== AXL proximity partners in human H1299 lung cancer cells by BioID: induced bait with biotin versus doxycycline alone ==

AXL, a TAM-family receptor tyrosine kinase, is frequently overexpressed in non-small cell lung cancer and promotes migration and invasion. H1299 lung carcinoma cells expressing a doxycycline-inducible AXL–BirA* fusion were given doxycycline and biotin, so that proteins near AXL become biotinylated and can be pulled down with NeutrAvidin. The control cells received doxycycline without added biotin, which limits labelling by the bait.

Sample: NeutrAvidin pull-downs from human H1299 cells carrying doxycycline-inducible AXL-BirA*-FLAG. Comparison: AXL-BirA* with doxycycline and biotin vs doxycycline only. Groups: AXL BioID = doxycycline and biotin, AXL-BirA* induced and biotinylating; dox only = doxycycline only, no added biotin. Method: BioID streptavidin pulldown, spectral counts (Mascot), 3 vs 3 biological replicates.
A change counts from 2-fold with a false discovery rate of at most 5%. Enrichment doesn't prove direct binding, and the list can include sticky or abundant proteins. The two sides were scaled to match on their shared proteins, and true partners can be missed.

Of 613 proteins tested, 28 were enriched.

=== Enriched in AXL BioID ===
- AHNAK, Neuroblast differentiation-associated protein AHNAK  55×, 3/3 agree
- AXL, Tyrosine-protein kinase receptor UFO  24×, 3/3 agree
- SLC3A2, Amino acid transporter heavy chain SLC3A2  12×, 3/3 agree
- UBA52/RPS27A/UBB/…, Ubiquitin-ribosomal protein eL40 fusion protein  9.6×, 3/3 agree
- WWOX, WW domain-containing oxidoreductase  9.3×, 3/3 agree
- ITGA2, Integrin alpha-2  9.2×, 3/3 agree

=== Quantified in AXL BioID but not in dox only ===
- FLNA, Filamin-A  3/3 replicates
- ERBIN, Erbin  3/3 replicates
- EPB41L2, Band 4.1-like protein 2  3/3 replicates
- AFDN, Afadin  3/3 replicates
- UTRN, Utrophin  3/3 replicates
- SCRIB, Protein scribble homolog  3/3 replicates
- ITGB1, Integrin beta-1  3/3 replicates
- HSP90AB1, Heat shock protein HSP 90-beta  3/3 replicates
- EPB41, Protein 4.1  3/3 replicates
- ESYT1, Extended synaptotagmin-1  3/3 replicates
- EFR3A, Protein EFR3 homolog A  3/3 replicates
- EGFR, Epidermal growth factor receptor  3/3 replicates
- EPB41L5, Band 4.1-like protein 5  3/3 replicates
- SNX1, Sorting nexin-1  3/3 replicates
- TMPO, Lamina-associated polypeptide 2, isoforms beta/gamma  3/3 replicates
- COPG2, Coatomer subunit gamma-2  3/3 replicates
- EPS15L1, Epidermal growth factor receptor substrate 15-like 1  3/3 replicates
- SLC1A5, Neutral amino acid transporter B(0)  3/3 replicates
- ALDH3A2, Aldehyde dehydrogenase family 3 member A2  3/3 replicates
- CTTN, Src substrate cortactin  3/3 replicates
- NUMB, Protein numb homolog  3/3 replicates
- EPHA2, Ephrin type-A receptor 2  3/3 replicates

AHNAK, a large scaffold at the inner face of the plasma membrane, shows the largest measured fold change, and AXL itself follows. Integrins alpha-2 and beta-1, filamin-A and several band 4.1-like proteins are also enriched, as are ESYT1 and EFR3A, which act at plasma membrane contact sites and in phosphoinositide handling, respectively. These fit AXL's location at the cell surface and its reported ties to adhesion and migration. Biotinylation captures neighbouring proteins, not only direct interactors.